Chromatin-bound partners of GFP-tagged ZBTB11 in human HEK293T cells (ChIP-MS)

ZBTB11 is a transcription factor of the BTB/POZ zinc-finger family. HEK293T cells carrying a doxycycline-inducible ZBTB11–GFP gene at the AAVS1 locus were formaldehyde-crosslinked. Their chromatin was isolated, fragmented with micrococcal nuclease and sonication, and immunoprecipitated with an anti-GFP antibody. Proteins recovered with the tagged factor were compared with those recovered by the same procedure from a GFP-only control.

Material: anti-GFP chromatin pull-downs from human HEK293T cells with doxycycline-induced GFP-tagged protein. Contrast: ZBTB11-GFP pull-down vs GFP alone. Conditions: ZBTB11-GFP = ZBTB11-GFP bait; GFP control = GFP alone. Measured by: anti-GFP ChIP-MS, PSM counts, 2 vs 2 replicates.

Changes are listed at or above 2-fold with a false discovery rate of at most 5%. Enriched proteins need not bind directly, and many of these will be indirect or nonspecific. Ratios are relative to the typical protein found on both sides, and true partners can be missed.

Of 2503 proteins tested, 308 were enriched.

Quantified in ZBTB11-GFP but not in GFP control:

| symbol | name | replicates detected |
| --- | --- | --- |
| ZBTB11 | Zinc finger and BTB domain-containing protein 11 | 2/2 |
| UBTF | Nucleolar transcription factor 1 | 2/2 |
| CHD8 | Chromodomain-helicase-DNA-binding protein 8 | 2/2 |
| SUPT16H | FACT complex subunit SPT16 | 2/2 |
| DIS3 | Exosome complex exonuclease RRP44 | 2/2 |
| TOP2A | DNA topoisomerase 2-alpha | 2/2 |
| DDX21 | Nucleolar RNA helicase 2 | 2/2 |
| SMARCA5 | SWI/SNF-related matrix-associated actin-dependent regulator of chromatin subfamily A member 5 | 2/2 |
| CHD4 | Chromodomain-helicase-DNA-binding protein 4 | 2/2 |
| TOP2B | DNA topoisomerase 2-beta | 2/2 |
| HCFC1 | Host cell factor 1 | 2/2 |
| GTF3C1 | General transcription factor 3C polypeptide 1 | 2/2 |
| EIF4A3 | Eukaryotic initiation factor 4A-III | 2/2 |
| MSH6 | DNA mismatch repair protein Msh6 | 2/2 |
| GNL3 | Guanine nucleotide-binding protein-like 3 | 2/2 |
| SMCHD1 | Structural maintenance of chromosomes flexible hinge domain-containing protein 1 | 2/2 |
| TRRAP | Transformation/transcription domain-associated protein | 2/2 |
| GTF3C3 | General transcription factor 3C polypeptide 3 | 2/2 |
| MKI67 | Proliferation marker protein Ki-67 | 2/2 |
| DHX15 | ATP-dependent RNA helicase DHX15 | 2/2 |
| MDN1 | Midasin | 2/2 |
| SRRM2 | Serine/arginine repetitive matrix protein 2 | 2/2 |
| WDHD1 | WD repeat and HMG-box DNA-binding protein 1 | 2/2 |
| SMARCA1 | SWI/SNF-related matrix-associated actin-dependent regulator of chromatin subfamily A member 1 | 2/2 |
| DNMT1 | DNA (cytosine-5)-methyltransferase 1 | 2/2 |
| POLD1 | DNA polymerase delta catalytic subunit | 2/2 |
| SMC1A | Structural maintenance of chromosomes protein 1A | 2/2 |
| NUMA1 | Nuclear mitotic apparatus protein 1 | 2/2 |
| CHD1 | Chromodomain-helicase-DNA-binding protein 1 | 2/2 |
| NVL | Nuclear valosin-containing protein-like | 2/2 |
| RUVBL2 | RuvB-like 2 | 2/2 |
| DDX46 | Probable ATP-dependent RNA helicase DDX46 | 2/2 |
| RCC2 | Protein RCC2 | 2/2 |
| EXOSC10 | Exosome complex component 10 | 2/2 |
| KMT2A | Histone-lysine N-methyltransferase 2A | 2/2 |
| ZMYM4 | Zinc finger MYM-type protein 4 | 2/2 |
| UHRF1 | E3 ubiquitin-protein ligase UHRF1 | 2/2 |
| NSUN2 | RNA cytosine C(5)-methyltransferase NSUN2 | 2/2 |
| POLE | DNA polymerase epsilon catalytic subunit A | 2/2 |
| SMC3 | Structural maintenance of chromosomes protein 3 | 2/2 |
| NOP2 | 28S rRNA (cytosine(4447)-C(5))-methyltransferase | 2/2 |
| COIL | Coilin | 2/2 |
| HEATR1 | HEAT repeat-containing protein 1 | 2/2 |
| PDCD11 | Protein RRP5 homolog | 2/2 |
| MYBBP1A | Myb-binding protein 1A | 2/2 |
| SIN3A | Paired amphipathic helix protein Sin3a | 2/2 |
| MTA2 | Metastasis-associated protein MTA2 | 2/2 |
| MCM5 | DNA replication licensing factor MCM5 | 2/2 |
| NAT10 | RNA cytidine acetyltransferase | 2/2 |
| NOP56 | Nucleolar protein 56 | 2/2 |
| BPTF | Nucleosome-remodeling factor subunit BPTF | 2/2 |
| MTA1 | Metastasis-associated protein MTA1 | 2/2 |
| RNH1 | Ribonuclease inhibitor | 2/2 |
| THOC2 | THO complex subunit 2 | 2/2 |
| EMSY | BRCA2-interacting transcriptional repressor EMSY | 2/2 |
| RECQL | ATP-dependent DNA helicase Q1 | 2/2 |
| CDC5L | Cell division cycle 5-like protein | 2/2 |
| DNAJA1 | DnaJ homolog subfamily A member 1 | 2/2 |
| ANP32E | Acidic leucine-rich nuclear phosphoprotein 32 family member E | 2/2 |
| FANCI | Fanconi anemia group I protein | 2/2 |
| USP7 | Ubiquitin carboxyl-terminal hydrolase 7 | 2/2 |
| TMPO | Lamina-associated polypeptide 2, isoform alpha | 2/2 |
| GABPA | GA-binding protein alpha chain | 2/2 |
| NOP58 | Nucleolar protein 58 | 2/2 |
| GTF3C4 | General transcription factor 3C polypeptide 4 | 2/2 |
| TP53 | Cellular tumor antigen p53 | 2/2 |
| PHF8 | Histone lysine demethylase PHF8 | 2/2 |
| TRIM33 | E3 ubiquitin-protein ligase TRIM33 | 2/2 |
| KAT6A | Histone acetyltransferase KAT6A | 2/2 |
| BAZ1B | Tyrosine-protein kinase BAZ1B | 2/2 |
| HMGB1 | High mobility group protein B1 | 2/2 |
| DDX41 | Probable ATP-dependent RNA helicase DDX41 | 2/2 |
| GTPBP4 | GTP-binding protein 4 | 2/2 |
| ADNP | Activity-dependent neuroprotector homeobox protein | 2/2 |
| INTS1 | Integrator complex subunit 1 | 2/2 |
| VDAC3 | Non-selective voltage-gated ion channel VDAC3 | 2/2 |
| SRBD1 | S1 RNA-binding domain-containing protein 1 | 2/2 |
| BOP1 | Ribosome biogenesis protein BOP1 | 2/2 |
| BRD2 | Bromodomain-containing protein 2 | 2/2 |
| CHD9 | Chromodomain-helicase-DNA-binding protein 9 | 2/2 |
| CSE1L | Exportin-2 | 2/2 |
| BLM | RecQ-like DNA helicase BLM | 2/2 |
| RPL18A | Large ribosomal subunit protein eL20 | 2/2 |
| TOP1 | DNA topoisomerase 1 | 2/2 |
| CHD7 | Chromodomain-helicase-DNA-binding protein 7 | 2/2 |
| DDX50 | ATP-dependent RNA helicase DDX50 | 2/2 |
| RBM26 | RNA-binding protein 26 | 2/2 |
| NCAPD3 | Condensin-2 complex subunit D3 | 2/2 |
| BRPF1 | Peregrin | 2/2 |
| WDR3 | WD repeat-containing protein 3 | 2/2 |
| DEK | Protein DEK | 2/2 |
| RSL1D1 | Ribosomal L1 domain-containing protein 1 | 2/2 |
| LAS1L | Ribosomal biogenesis protein LAS1L | 2/2 |
| SMC2 | Structural maintenance of chromosomes protein 2 | 2/2 |
| POP1 | Ribonucleases P/MRP protein subunit POP1 | 2/2 |
| DDX23 | Probable ATP-dependent RNA helicase DDX23 | 2/2 |
| BMS1 | Ribosome biogenesis protein BMS1 homolog | 2/2 |
| CDC73 | Parafibromin | 2/2 |
| ZMYM3 | Zinc finger MYM-type protein 3 | 2/2 |
| SMARCA4 | SWI/SNF-related matrix-associated actin-dependent regulator of chromatin subfamily A member 4 | 2/2 |
| NR2C2 | Nuclear receptor subfamily 2 group C member 2 | 2/2 |
| RPS2 | Small ribosomal subunit protein uS5 | 2/2 |
| SRSF7 | Serine/arginine-rich splicing factor 7 | 2/2 |
| VDAC2 | Non-selective voltage-gated ion channel VDAC2 | 2/2 |
| HDAC2 | Histone deacetylase 2 | 2/2 |
| KIF22 | Kinesin-like protein KIF22 | 2/2 |
| TEX10 | Testis-expressed protein 10 | 2/2 |
| ZNF629 | Zinc finger protein 629 | 2/2 |
| WDR5 | WD repeat-containing protein 5 | 2/2 |
| GTF3C5 | General transcription factor 3C polypeptide 5 | 2/2 |
| PDS5A | Sister chromatid cohesion protein PDS5 homolog A | 2/2 |
| RBM39 | RNA-binding protein 39 | 2/2 |
| PPP1CA | Serine/threonine-protein phosphatase PP1-alpha catalytic subunit | 2/2 |
| CAND1 | Cullin-associated NEDD8-dissociated protein 1 | 2/2 |
| PPP1CC | Serine/threonine-protein phosphatase PP1-gamma catalytic subunit | 2/2 |
| WDR36 | WD repeat-containing protein 36 | 2/2 |
| KIF2A | Kinesin-like protein KIF2A | 2/2 |
| CHD6 | Chromodomain-helicase-DNA-binding protein 6 | 2/2 |
| MACROH2A1 | Core histone macro-H2A.1 | 2/2 |
| RPL5 | Large ribosomal subunit protein uL18 | 2/2 |
| SMC4 | Structural maintenance of chromosomes protein 4 | 2/2 |
| FTSJ3 | pre-rRNA 2'-O-ribose RNA methyltransferase FTSJ3 | 2/2 |
| ATP1A1 | Sodium/potassium-transporting ATPase subunit alpha-1 | 2/2 |
| DDX47 | Probable ATP-dependent RNA helicase DDX47 | 2/2 |
| NOSIP | Nitric oxide synthase-interacting protein | 2/2 |
| SBNO1 | Protein strawberry notch homolog 1 | 2/2 |
| RNF20 | E3 ubiquitin-protein ligase BRE1A | 2/2 |
| TBL3 | Transducin beta-like protein 3 | 2/2 |
| KDM2A | Lysine-specific demethylase 2A | 2/2 |
| DDX42 | ATP-dependent RNA helicase DDX42 | 2/2 |
| POLR2A | DNA-directed RNA polymerase II subunit RPB1 | 2/2 |
| EP400 | E1A-binding protein p400 | 2/2 |
| POLR2B | DNA-directed RNA polymerase II subunit RPB2 | 2/2 |
| ATP5F1B | ATP synthase F(1) complex subunit beta, mitochondrial | 2/2 |
| ZNF574 | Zinc finger protein 574 | 2/2 |
| SMC5 | Structural maintenance of chromosomes protein 5 | 2/2 |
| DDX27 | Probable ATP-dependent RNA helicase DDX27 | 2/2 |
| HDAC1 | Histone deacetylase 1 | 2/2 |
| MCM4 | DNA replication licensing factor MCM4 | 2/2 |
| RBM28 | RNA-binding protein 28 | 2/2 |
| ZNF687 | Zinc finger protein 687 | 2/2 |
| HLTF | Helicase-like transcription factor | 2/2 |
| WRNIP1 | ATPase WRNIP1 | 2/2 |
| RFC1 | Replication factor C subunit 1 | 2/2 |
| RPL10 | Large ribosomal subunit protein uL16 | 2/2 |
| KAT7 | Histone acetyltransferase KAT7 | 2/2 |
| RPL6 | Large ribosomal subunit protein eL6 | 2/2 |
| PHF2 | Lysine-specific demethylase PHF2 | 2/2 |
| KDM5A | Lysine-specific demethylase 5A | 2/2 |
| DKC1 | H/ACA ribonucleoprotein complex subunit DKC1 | 2/2 |
| ATR | Serine/threonine-protein kinase ATR | 2/2 |
| PPP1CB | Serine/threonine-protein phosphatase PP1-beta catalytic subunit | 2/2 |
| GATAD2A | Transcriptional repressor p66-alpha | 2/2 |
| GRWD1 | Glutamate-rich WD repeat-containing protein 1 | 2/2 |
| CRNKL1 | Crooked neck-like protein 1 | 2/2 |
| NKRF | NF-kappa-B-repressing factor | 2/2 |
| UTP4 | U3 small nucleolar RNA-associated protein 4 homolog | 2/2 |
| CHD3 | Chromodomain-helicase-DNA-binding protein 3 | 2/2 |
| GMPS | GMP synthase [glutamine-hydrolyzing] | 2/2 |
| XPO5 | Exportin-5 | 2/2 |
| CDK11B | Cyclin-dependent kinase 11B | 2/2 |
| FANCD2 | Fanconi anemia group D2 protein | 2/2 |
| MTA3 | Metastasis-associated protein MTA3 | 2/2 |
| RPS7 | Small ribosomal subunit protein eS7 | 2/2 |
| LBR | Delta(14)-sterol reductase LBR | 2/2 |
| PES1 | Pescadillo homolog | 2/2 |
| SMC6 | Structural maintenance of chromosomes protein 6 | 2/2 |
| USP48 | Ubiquitin carboxyl-terminal hydrolase 48 | 2/2 |
| CSNK2A1 | Casein kinase II subunit alpha | 2/2 |
| RAD50 | DNA repair protein RAD50 | 2/2 |
| MGA | MAX gene-associated protein | 2/2 |
| HMCES | Abasic site processing protein HMCES | 2/2 |
| NXF1 | Nuclear RNA export factor 1 | 2/2 |
| CXXC1 | CXXC-type zinc finger protein 1 | 2/2 |
| DDX18 | ATP-dependent RNA helicase DDX18 | 2/2 |
| MORC2 | ATPase MORC2 | 2/2 |
| ZNF768 | Zinc finger protein 768 | 2/2 |
| DDX24 | ATP-dependent RNA helicase DDX24 | 2/2 |
| RNF40 | E3 ubiquitin-protein ligase BRE1B | 2/2 |
| UTP18 | U3 small nucleolar RNA-associated protein 18 homolog | 2/2 |
| DDX52 | Probable ATP-dependent RNA helicase DDX52 | 2/2 |
| UBA1 | Ubiquitin-like modifier-activating enzyme 1 | 2/2 |
| DDOST | Dolichyl-diphosphooligosaccharide--protein glycosyltransferase 48 kDa subunit | 2/2 |
| PGAM5 | Serine/threonine-protein phosphatase PGAM5, mitochondrial | 2/2 |
| CHD1L | Chromodomain-helicase-DNA-binding protein 1-like | 2/2 |
| RIF1 | Telomere-associated protein RIF1 | 2/2 |
| SMARCAD1 | SWI/SNF-related matrix-associated actin-dependent regulator of chromatin subfamily A containing DEAD/H box 1 | 2/2 |
| HMGB2 | High mobility group protein B2 | 2/2 |
| KDM1A | Lysine-specific histone demethylase 1A | 2/2 |
| TRIM24 | Transcription intermediary factor 1-alpha | 2/2 |
| SENP3 | Sentrin-specific protease 3 | 2/2 |
| HAT1 | Histone acetyltransferase type B catalytic subunit | 2/2 |
| DNTTIP2 | Deoxynucleotidyltransferase terminal-interacting protein 2 | 2/2 |
| RAB5C | Ras-related protein Rab-5C | 2/2 |
| POLD3 | DNA polymerase delta subunit 3 | 2/2 |
| CPNE3 | Copine-3 | 2/2 |
| PRPF40A | Pre-mRNA-processing factor 40 homolog A | 2/2 |
| GNL2 | Nucleolar GTP-binding protein 2 | 2/2 |
| CHD2 | Chromodomain-helicase-DNA-binding protein 2 | 2/2 |
| LRIF1 | Ligand-dependent nuclear receptor-interacting factor 1 | 2/2 |
| PCID2 | PCI domain-containing protein 2 | 2/2 |
| QRICH1 | Transcriptional regulator QRICH1 | 2/2 |
| DHX37 | Probable ATP-dependent RNA helicase DHX37 | 2/2 |
| HEATR3 | HEAT repeat-containing protein 3 | 2/2 |
| GTF3C2 | General transcription factor 3C polypeptide 2 | 2/2 |
| RPL7A | Large ribosomal subunit protein eL8 | 2/2 |
| RPL3 | Large ribosomal subunit protein uL3 | 2/2 |
| RPL11 | Large ribosomal subunit protein uL5 | 2/2 |
| RNF2 | E3 ubiquitin-protein ligase RING2 | 2/2 |
| BRIX1 | Ribosome biogenesis protein BRX1 homolog | 2/2 |
| TONSL | Tonsoku-like protein | 2/2 |
| RRP12 | RRP12-like protein | 2/2 |
| SMARCC1 | SWI/SNF complex subunit SMARCC1 | 2/2 |
| NOP14 | Nucleolar protein 14 | 2/2 |
| PRPF3 | U4/U6 small nuclear ribonucleoprotein Prp3 | 2/2 |
| SET | Protein SET | 2/2 |
| NOL9 | Polynucleotide 5'-hydroxyl-kinase NOL9 | 2/2 |
| MCM3AP | Germinal-center associated nuclear protein | 2/2 |
| RBM25 | RNA-binding protein 25 | 2/2 |
| PBRM1 | Protein polybromo-1 | 2/2 |
| TRMT1 | tRNA (guanine(26)-N(2))-dimethyltransferase | 2/2 |
| MRE11 | Double-strand break repair protein MRE11 | 2/2 |
| UTP20 | Small subunit processome component 20 homolog | 2/2 |
| NIPBL | Nipped-B-like protein | 2/2 |
| PNN | Pinin | 2/2 |
| GATAD2B | Transcriptional repressor p66-beta | 2/2 |
| UQCRC1 | Cytochrome b-c1 complex subunit 1, mitochondrial | 2/2 |
| RFC2 | Replication factor C subunit 2 | 2/2 |
| URB1 | Nucleolar pre-ribosomal-associated protein 1 | 2/2 |
| DDB1 | DNA damage-binding protein 1 | 2/2 |
| PHF6 | PHD finger protein 6 | 2/2 |
| RFC5 | Replication factor C subunit 5 | 2/2 |
| CMTR1 | Cap-specific mRNA (nucleoside-2'-O-)-methyltransferase 1 | 2/2 |
| RPL10A | Large ribosomal subunit protein uL1 | 2/2 |
| URB2 | Unhealthy ribosome biogenesis protein 2 homolog | 2/2 |
| BRPF3 | Bromodomain and PHD finger-containing protein 3 | 2/2 |
| SNRNP70 | U1 small nuclear ribonucleoprotein 70 kDa | 2/2 |
| U2AF2 | Splicing factor U2AF 65 kDa subunit | 2/2 |
| ZNF512 | Zinc finger protein 512 | 2/2 |
| U2SURP | U2 snRNP-associated SURP motif-containing protein | 2/2 |
| PPP1R8 | Nuclear inhibitor of protein phosphatase 1 | 2/2 |
| ZNF280C | Zinc finger protein 280C | 2/2 |
| ZRANB2 | Zinc finger Ran-binding domain-containing protein 2 | 2/2 |
| RPF2 | Ribosome production factor 2 homolog | 2/2 |
| BCOR | BCL-6 corepressor | 2/2 |
| CTBP2 | C-terminal-binding protein 2 | 2/2 |
| PWP2 | Periodic tryptophan protein 2 homolog | 2/2 |
| PDE12 | 2',5'-phosphodiesterase 12 | 2/2 |
| PCNA | Proliferating cell nuclear antigen | 2/2 |
| LUC7L2 | Putative RNA-binding protein Luc7-like 2 | 2/2 |
| XPOT | Exportin-T | 2/2 |
| RPL9 | Large ribosomal subunit protein uL6 | 2/2 |
| SMU1 | WD40 repeat-containing protein SMU1 | 2/2 |
| NOL10 | Nucleolar protein 10 | 2/2 |
| HACD3 | Very-long-chain (3R)-3-hydroxyacyl-CoA dehydratase 3 | 2/2 |
| CPSF7 | Cleavage and polyadenylation specificity factor subunit 7 | 2/2 |
| CTBP1 | C-terminal-binding protein 1 | 2/2 |
| CPSF2 | Cleavage and polyadenylation specificity factor subunit 2 | 2/2 |
| XRCC1 | DNA repair protein XRCC1 | 2/2 |
| DCAF1 | DDB1- and CUL4-associated factor 1 | 2/2 |
| SLC25A13 | Electrogenic aspartate/glutamate antiporter SLC25A13, mitochondrial | 2/2 |
| TCOF1 | Treacle protein | 2/2 |
| SIN3B | Paired amphipathic helix protein Sin3b | 2/2 |
| DHX8 | ATP-dependent RNA helicase DHX8 | 2/2 |
| TCEA1 | Transcription elongation factor A protein 1 | 2/2 |
| RNPS1 | RNA-binding protein with serine-rich domain 1 | 2/2 |
| RTF1 | RNA polymerase-associated protein RTF1 homolog | 2/2 |
| APEX1 | DNA repair nuclease/redox regulator APEX1 | 2/2 |
| NR2F2 | COUP transcription factor 2 | 2/2 |
| RPL23 | Large ribosomal subunit protein uL14 | 2/2 |
| THAP11 | THAP domain-containing protein 11 | 2/2 |
| EBNA1BP2 | Probable rRNA-processing protein EBP2 | 2/2 |
| RBM15 | RNA-binding protein 15 | 2/2 |
| TRA2B | Transformer-2 protein homolog beta | 2/2 |
| DDX10 | Probable ATP-dependent RNA helicase DDX10 | 2/2 |
| WDR75 | WD repeat-containing protein 75 | 2/2 |
| SART3 | Spliceosome associated factor 3, U4/U6 recycling protein | 2/2 |
| TSR1 | Pre-rRNA-processing protein TSR1 homolog | 2/2 |
| HIRA | Protein HIRA | 2/2 |
| RBM22 | Pre-mRNA-splicing factor RBM22 | 2/2 |
| TIMELESS | Protein timeless homolog | 2/2 |
| RBM27 | RNA-binding protein 27 | 2/2 |
| GLYR1 | Cytokine-like nuclear factor N-PAC | 2/2 |
| DDX56 | Probable ATP-dependent RNA helicase DDX56 | 2/2 |
| CWF19L1 | CWF19-like protein 1 | 2/2 |
| YEATS2 | YEATS domain-containing protein 2 | 2/2 |
| ZFC3H1 | Zinc finger C3H1 domain-containing protein | 2/2 |
| RTCB | RNA-splicing ligase RtcB homolog | 2/2 |
| MACROH2A2 | Core histone macro-H2A.2 | 2/2 |
| BEND3 | BEN domain-containing protein 3 | 2/2 |
| TPX2 | Targeting protein for Xklp2 | 2/2 |
| NCAPG2 | Condensin-2 complex subunit G2 | 2/2 |
| PRPF4 | U4/U6 small nuclear ribonucleoprotein Prp4 | 2/2 |
| KDM3B | Lysine-specific demethylase 3B | 2/2 |
| WDR70 | WD repeat-containing protein 70 | 2/2 |
| CENPV | Centromere protein V | 2/2 |
| GATAD1 | GATA zinc finger domain-containing protein 1 | 2/2 |
| RRP1B | Ribosomal RNA processing protein 1 homolog B | 2/2 |
| SFXN1 | Sideroflexin-1 | 2/2 |
| SART1 | U4/U6.U5 tri-snRNP-associated protein 1 | 2/2 |
| RBM4B | RNA-binding protein 4B | 2/2 |
| SCML2 | Sex comb on midleg-like protein 2 | 2/2 |
| VDAC1 | Non-selective voltage-gated ion channel VDAC1 | 2/2 |
| RPS14 | Small ribosomal subunit protein uS11 | 2/2 |
| MORC3 | MORC family CW-type zinc finger protein 3 | 2/2 |
| OGT | UDP-N-acetylglucosamine--peptide N-acetylglucosaminyltransferase 110 kDa subunit | 2/2 |
| PGD | 6-phosphogluconate dehydrogenase, decarboxylating | 2/2 |
| PLRG1 | Pleiotropic regulator 1 | 2/2 |

Many top rows, such as topoisomerases II, the FACT subunit SPT16, CHD4 and the nucleolar helicase DDX21, are abundant chromatin and nucleolar proteins that commonly carry over in crosslinked chromatin pull-downs. Nuclear proteins as a whole were recovered more strongly than in the control, so not every enriched protein should be read as a specific ZBTB11 partner.